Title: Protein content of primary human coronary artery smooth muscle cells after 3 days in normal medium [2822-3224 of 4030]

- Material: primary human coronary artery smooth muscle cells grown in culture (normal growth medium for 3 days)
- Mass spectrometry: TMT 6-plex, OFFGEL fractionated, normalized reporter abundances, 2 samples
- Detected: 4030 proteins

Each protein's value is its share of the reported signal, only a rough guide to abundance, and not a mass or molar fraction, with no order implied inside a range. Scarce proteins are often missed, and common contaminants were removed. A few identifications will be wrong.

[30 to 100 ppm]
- A0A140VJL6 – Testicular tissue protein Li 92
- A0A1U9X7R2 – Guanine nucleotide-binding protein-like 1
- A7UJ17 – DnaJ
- A8K099 – cDNA FLJ77959, highly similar to Homo sapiens protein kinase, cAMP-dependent, regulatory, type I, beta (PRKAR1B), mRNA
- A8K0M6 – cDNA FLJ76697
- A8K1Z3 – cDNA FLJ75002, highly similar to Homo sapiens, neural cell expressed,developmentally down-regulated gene 1
- A8K5Y7 – cDNA FLJ78655, highly similar to Homo sapiens exportin 5 (XPO5), mRNA
- A8K6D2 – cDNA FLJ76620, highly similar to Homo sapiens C2f protein (C2F), mRNA
- A8K6X9 – cDNA FLJ76427, highly similar to Homo sapiens SH2 domain binding protein 1 (tetratricopeptide repeat containing) (SH2BP1), mRNA
- A8K734 – cDNA FLJ77575, highly similar to Homo sapiens hedgehog interacting protein (HHIP), mRNA
- A8K7D9 – Importin subunit alpha
- A8K8W4 – cDNA FLJ77609, highly similar to Homo sapiens DnaJ (Hsp40) homolog, subfamily C, member 16 (DNAJC16), mRNA
- A8KA30 – Oxysterol-binding protein
- A8KA76 – cDNA FLJ78660, highly similar to Homo sapiens interferon induced with helicase C domain 1 (IFIH1), mRNA
- A8KAH1 – cDNA FLJ75839, highly similar to Homo sapiens phosphatidylserine synthase 1 (PTDSS1), mRNA
- AAMP [C9JEH3]
- AAR2 [A2A2Q9]
- AASS [Q9UDR5]
- ABCB7 [A0A0S2Z2Z3]
- ACAD8 [Q9UKU7]
- ACOT11 [Q8WXI4]
- ACSF3 [Q4G176]
- ACSS3 [Q9H6R3]
- ADAP1 [O75689]
- ADH1B [P00325]
- ADPRS [Q9NX46]
- AGPAT5 [Q9NUQ2]
- AHCYL2 [Q96HN2]
- AIFM2 [Q9BRQ8]
- AKAP17A [Q02040]
- AKR1B10 [O60218]
- AKT2 [P31751]
- AKT3 [Q9Y243]
- ALDH16A1 [Q8IZ83]
- ALG1 [Q9BT22]
- ALG11 [Q2TAA5]
- AMDHD2 [Q9Y303]
- ANAPC7 [Q9UJX3]
- ANKHD1 [Q8IWZ3]
- ANKLE2 [Q86XL3]
- ANKRD28 [O15084]
- AP1S1 [P61966]
- AP3M2 [P53677]
- ARAP1 [Q96P48]
- ARFGEF1 [A0A024R7X0]
- ARHGAP10 [A0A2X0SFB3]
- ARHGEF11 [A0A2X0SFB0]
- ARHGEF17 [A0A2X0TVV1]
- ARIH1 [Q9Y4X5]
- ARL2BP [Q9Y2Y0]
- ARMC10 [Q8N2F6]
- ARMC6 [Q6NXE6]
- ARMC8 [Q8IUR7]
- ATE1 [O95260]
- ATP6AP1 [Q15904]
- ATP6AP2 [O75787]
- ATRX [A4LAA3]
- AZI2 [Q9H6S1]
- B2R548 – Prefoldin subunit 4
- B2R5N4 – cDNA, FLJ92544, highly similar to Homo sapiens lectin, mannose-binding 2-like (LMAN2L), mRNA
- B2R642 – cDNA, FLJ92775, highly similar to Homo sapiens melanoma cell adhesion molecule (MCAM), mRNA
- B2R657 – Annexin
- B2R6A3 – Na(+)/H(+) exchange regulatory cofactor NHE-RF
- B2R6J3 – cDNA, FLJ92974, highly similar to Homo sapiens methylmalonic aciduria (cobalamin deficiency) type B(MMAB), mRNA
- B2R6Q9 – cDNA, FLJ93067, highly similar to Homo sapiens interferon gamma receptor 1 (IFNGR1), mRNA
- B2R6S4 – Cytoplasmic protein
- B2R7T2 – Transforming growth factor beta
- B2R9B8 – Zinc finger C2HC domain-containing protein 1A
- B2RAM2 – cDNA, FLJ94999, highly similar to Homo sapiens calpain 7 (CAPN7), mRNA
- B3KMZ0 – cDNA FLJ12979 fis, clone NT2RP2006334, highly similar to WD repeat domain phosphoinositide-interacting protein 2
- B3KN15 – cDNA FLJ13198 fis, clone NT2RP3004454, highly similar to Heparan sulfate 2-O-sulfotransferase 1
- B3KNF9 – cDNA FLJ14522 fis, clone NT2RM1000883, highly similar to Homo sapiens nischarin (NISCH), mRNA
- B3KPX5 – cDNA FLJ32418 fis, clone SKMUS2000863, weakly similar to PROBABLE ASPARAGINYL-TRNA SYNTHETASE
- B3KTR4 – cDNA FLJ38643 fis, clone HHDPC2005513, highly similar to ARF-related protein 1
- B3KTX3 – cDNA FLJ38913 fis, clone NT2NE2008017, highly similar to Homo sapiens SEC14 and spectrin domains 1 (SESTD1), mRNA
- B3KUI2 – cDNA FLJ39965 fis, clone SPLEN2027157, highly similar to Homo sapiens tumor necrosis factor, alpha-induced protein 8 (TNFAIP8), mRNA
- B3KUL5 – Oxysterol-binding protein
- B3KWN0 – cDNA FLJ43389 fis, clone OCBBF2007068, highly similar to Ankyrin repeat domain-containing protein 52
- B4DDK9 – cDNA FLJ55952, highly similar to Alpha-1,6-mannosyl-glycoprotein2-beta-N- acetylglucosaminyltransferase
- B4DEF8 – cDNA FLJ61100, highly similar to 39S ribosomal protein L45, mitochondrial
- B4DZK0 – Cysteine protease
- B4E1J8 – cDNA FLJ56285, highly similar to ADP-ribosylation factor-like protein 8B
- B4GALT7 [Q9UBV7]
- B7Z2P6 – cDNA FLJ55296, highly similar to Homo sapiens WD repeat domain 42A (WDR42A), mRNA
- B7Z6F7 – cDNA FLJ61705, highly similar to Symplekin
- BCR/ABL [A9UF07]
- BECN1 [Q14457]
- BIN3 [D3DSR7]
- BIRC6 [Q9NR09]
- BLOC1S6 [H3BST1]
- BOD1L1 [Q8NFC6]
- BORCS7-ASMT [A0A0B4J1R7]
- BRD4 [O60885]
- BSDC1 [Q9NW68]
- C11orf54 [A0A024R396]
- C2orf49 [Q9BVC5]
- CALHM5 [Q8N5C1]
- CALM2 [E7EMB3]
- CASP7 [A0A0A0MRL7]
- CBR3 [O75828]
- CBX1 [P83916]
- CBX5 [P45973]
- CCDC124 [Q96CT7]
- CCDC43 [Q86WV7]
- CCDC88A [Q3V6T2]
- CDC123 [O75794]
- CDC42EP3 [Q9UKI2]
- CDK4 [P11802]
- CDR2L [Q86X02]
- CHCHD6 [J3QTA6]
- CHD2 [O14647]
- CHP [A0A024R9M9]
- CIAPIN1 [Q6FI81]
- CLASP2 [E7EW49]
- CNBP [P62633]
- CNOT3 [A0A024R4R3]
- COASY [Q13057]
- COG1 [Q8WTW3]
- COMMD10 [Q9Y6G5]
- CTCF [P49711]
- CTH [P32929]
- CTPS2 [Q9NRF8]
- CUX1 [A0A2R8Y852]
- CWC15 [Q9P013]
- DCP1A [A0A0S2Z5R3]
- DCTN5 [Q9BTE1]
- DCTN6 [O00399]
- DHRS3 [O75911]
- DIDO1 [Q9BTC0]
- DIP2B [Q9P265]
- DIS3L2 [Q8IYB7]
- DMXL1 [B2RWN7]
- DNAJB12 [J3KPS0]
- DOCK10 [A0A2R8YD85]
- DPCD [Q9BVM2]
- DPH5 [Q9H2P9]
- DYNLT3 [A6NGJ0]
- EDC3 [Q96F86]
- EHBP1L1 [Q8N3D4]
- EHHADH [Q08426]
- EIF2AK4 [Q9P2K8]
- EIF2B2 [P49770]
- EIF2D [P41214]
- EIPR1 [Q53HC9]
- ELOVL5 [A0A024RD35]
- EMC3 [Q9P0I2]
- ENY2 [Q9NPA8]
- ERH [P84090]
- EXD2 [Q9NVH0]
- EXOSC1 [Q9Y3B2]
- EXOSC2 [Q13868]
- EXOSC3 [Q9NQT5]
- F2R [P25116]
- FAM126A [A0A0S2Z6M9]
- FBXL20 [J3KTA1]
- FDFT1 [P37268]
- FRG1 [Q14331]
- FRMD4A [Q9P2Q2]
- FRMD6 [Q96NE9]
- FRYL [O94915]
- FUCA1 [P04066]
- GAK [O14976]
- GAR1 [Q9NY12]
- GET4 [Q7L5D6]
- GGCX [A7YA96]
- GGPS1 [A0A024R3W4]
- GID8 [Q9NWU2]
- GLIPR1 [P48060]
- GLRX5 [Q86SX6]
- GNA14 [O95837]
- GOSR1 [G5E9T8]
- GOSR2 [I3NI02]
- GPT2 [A0A024R6R2]
- GTF2F1 [P35269]
- GULP1 [Q9UBP9]
- H1-10 [Q92522]
- hCG_1984214 [I3L0E3]
- hCG_1989366 [A0A024R4X7]
- hCG_1995540 [A0A024R0J7]
- HDAC1 [Q6IT96]
- HDHD2 [Q9H0R4]
- HEATR5B [B9EK47]
- HEG1 [Q9ULI3]
- HNRNPH3 [P31942]
- HS1BP3 [Q53T59]
- HSDL1 [I6L975]
- HSPC142 [A0A024R7L2]
- IFT74 [Q96LB3]
- IGFBP3 [P17936]
- INA [Q16352]
- INPPL1 [O15357]
- INTS3 [Q68E01]
- IRF2BPL [Q9H1B7]
- ITCH [Q96J02]
- ITFG1 [Q8TB96]
- ITGB8 [P26012]
- ITM2C [A0A024R466]
- ITSN2 [Q9NZM3]
- KIF1C [O43896]
- KIFAP3 [Q92845]
- KLC4 [Q9NSK0]
- KPNA4 [O00629]
- KRR1 [Q13601]
- KYAT1 [B7Z4W5]
- LARP4B [Q92615]
- LLGL1 [Q15334]
- LPIN1 [Q14693]
- LRCH1 [Q9Y2L9]
- LRSAM1 [A0A024R870]
- LSM12 [Q3MHD2]
- MACROD1 [Q9BQ69]
- MAD1L1 [A4D218]
- MAN1A2 [O60476]
- MAN1B1 [Q9UKM7]
- MAP2 [A0A024R3Z1]
- MAP2K4 [P45985]
- MAPKAP1 [Q9BPZ7]
- ME3 [Q16798]
- MELTF [P08582]
- MFAP1 [P55081]
- MIF4GD [J3QLJ5]
- MINDY3 [Q9H8M7]
- MINK1 [Q8N4C8]
- MOCS2 [O96033]
- MOV10 [Q9HCE1]
- MRPL16 [Q9NX20]
- MRPL30 [Q8TCC3]
- MRPL44 [Q9H9J2]
- MRPL47 [Q9HD33]
- MRPS11 [P82912]
- MRPS25 [P82663]
- MRRF [A0A024R850]
- MSI2 [Q96DH6]
- MTA2 [A0A024R534]
- MTM1 [A0A024RC06]
- MTMR1 [F8WA39]
- MTX1 [Q13505]
- MVD [P53602]
- MXRA8 [Q9BRK3]
- MYD88 [A0A0A0MST0]
- MYEF2 [A0A0A0MR39]
- MYO10 [A0A0A0MQX1]
- NADSYN1 [Q6IA69]
- NAXD [Q8IW45]
- NCBP1 [Q09161]
- NDUFA5 [A0A024R745]
- NDUFAB1 [O14561]
- NDUFS4 [O43181]
- NDUFS6 [O75380]
- NELFB [Q8WX92]
- NFU1 [Q9UMS0]
- NHEJ1 [Q9H9Q4]
- NOTCH2 [Q04721]
- NR3C1 [B6ZGU6]
- NRBP2 [Q9NSY0]
- NT5DC1 [Q5TFE4]
- NUB1 [H3BM74]
- NUP160 [Q12769]
- NUP37 [Q8NFH4]
- ODR4 [Q5SWX8]
- OSTM1 [Q86WC4]
- OTUD7B [Q6GQQ9]
- PAAF1 [F5H0C4]
- PAIP1 [Q9H074]
- PAK1IP1 [Q9NWT1]
- PARN [O95453]
- PC [P11498]
- PCCA [P05165]
- PCDHGC3 [Q9UN70]
- PDCL3 [Q9H2J4]
- PDE3A [Q14432]
- PDK2 [Q15119]
- PFKFB2 [O60825]
- PHKA1 [A6NMN0]
- PID1 [Q7Z2X4]
- PIKFYVE [Q9Y2I7]
- PIP5K1C [O60331]
- PLA2G15 [Q8NCC3]
- PLEKHA5 [Q9HAU0]
- PLGRKT [Q9HBL7]
- PLXND1 [Q9Y4D7]
- POLR1A [B7ZKR9]
- PPARG [Q86WD1]
- PRCC [A0A0S2Z456]
- PRPF38B [Q5VTL8]
- PRPSAP1 [A0A024R8M4]
- PSTPIP2 [Q9H939]
- PTER [Q96BW5]
- Q53HG1 – NADH dehydrogenase [ubiquinone] 1 alpha subcomplex subunit 12
- Q9HC06 – Cd002 protein
- RAB22A [Q9UL26]
- RAB27B [O00194]
- RAB29 [O14966]
- RABEPK [A0A024R8A0]
- RAF1 [A0A0S2Z559]
- RALGAPA1 [A0A1B0GUI1]
- RAP2B [P61225]
- RARS2 [Q5T160]
- RASA3 [Q14644]
- RASAL2 [Q9UJF2]
- RBBP4 [Q09028]
- RBCK1 [Q9BYM8]
- RBMS2 [Q15434]
- RCC1 [A0A0S2Z404]
- REEP3 [Q6NUK4]
- RHBDF1 [Q96CC6]
- RHOT1 [Q8IXI2]
- RILPL1 [Q5EBL4]
- RIMOC1 [A6NDU8]
- RMDN2 [A0A0C4DFM4]
- RNF114 [Q9Y508]
- RNF20 [Q5VTR2]
- RNF25 [Q96BH1]
- ROBO1 [Q9Y6N7]
- ROR1 [A2VCQ3]
- RPRD1B [Q9NQG5]
- RRP8 [O43159]
- SAP18 [O00422]
- SCAF11 [Q99590]
- SCUBE3 [Q8IX30]
- SELENOT [A0A087WVA1]
- SEMA3D [O95025]
- SF3B4 [Q15427]
- SHC1 [P29353]
- SIRT5 [Q9NXA8]
- SLC15A4 [Q8N697]
- SLC25A10 [A0A0S2Z3G3]
- SLC27A4 [Q6P1M0]
- SMARCA4 [A0A0A0MT49]
- SMARCC1 [Q58EY4]
- SMCHD1 [A6NHR9]
- SNX7 [Q9UNH6]
- SRI [P30626]
- SRPK1 [H3BLV9]
- SRPX [P78539]
- SSH1 [Q8WYL5]
- STAT5B [P51692]
- STING [A0A2R3XZB7]
- STK38L [Q9Y2H1]
- STON1 [Q0VAG8]
- STX10 [O60499]
- STX6 [O43752]
- STX8 [Q9UNK0]
- SUPV3L1 [Q8IYB8]
- SZRD1 [Q7Z422]
- TBC1D23 [Q9NUY8]
- TBCC [Q15814]
- TCAF1 [Q9Y4C2]
- TDRD7 [Q8NHU6]
- TEX2 [A0A087WVA8]
- TFCP2 [A0A024R120]
- TFPI2 [P48307]
- TGFBR2 [D2JYI1]
- TGFBRAP1 [Q8WUH2]
- THOC7 [Q6I9Y2]
- TIMM50 [A0A024R0M6]
- TIMMDC1 [Q9NPL8]
- TMEM165 [Q9HC07]
- TMEM192 [Q8IY95]
- TMEM59 [D3DQ48]
- TMX4 [Q9H1E5]
- TNFRSF10B [B5BU36]
- TOM1L2 [Q6ZVM7]
- TPST1 [A0A024RDK9]
- TRAPPC12 [Q8WVT3]
- TRAPPC13 [A5PLN9]
- TRAPPC5 [Q8IUR0]
- TRIM3 [O75382]
- TRIM4 [Q9C037]
- TRIM5 [B1Q3L0]
- TRIM56 [Q9BRZ2]
- TRIP12 [Q14669]
- TRMT6 [Q9UJA5]
- TSC22D1 [Q15714]
- TSPAN31 [Q12999]
- TTC28 [Q96AY4]
- TUT7 [Q5VYS8]
- TXLNG [Q9NUQ3]
- UBA7 [P41226]
- UBE3C [Q15386]
- UBL4A [Q5HY81]
- UBL5 [A0A024R7B0]
- URCC5 [B1Q2B0]
- URI1 [O94763]
- UTP18 [Q9Y5J1]
- UTP3 [Q9NQZ2]
- UXT [Q9UBK9]
- VLDLR [P98155]
- VPS26B [Q4G0F5]
- VPS8 [C9JJN9]
- WDR37 [Q9Y2I8]
- WDR43 [Q15061]
- WDR47 [O94967]
- WDR48 [A0A024R2L1]
- WDR77 [A0A024R0H7]
- WIPF2 [Q8TF74]
- XIAP [P98170]
- XXYLT1 [Q8NBI6]
- YTHDC2 [Q9H6S0]
- ZDHHC5 [Q9C0B5]
- ZMAT2 [Q96NC0]
- ZNF622 [Q969S3]
- ZNG1B [Q8IUF1]